## Hordeum vulgare F2CT17, Peroxidase

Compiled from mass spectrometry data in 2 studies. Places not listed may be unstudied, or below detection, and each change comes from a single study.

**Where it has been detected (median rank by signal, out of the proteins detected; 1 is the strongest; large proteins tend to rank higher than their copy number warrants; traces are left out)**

root tip; no. 590 of 3900 (1 study)
root; no. 650 of 1900 (1 study)
shoot; no. 920 of 1800 (1 study)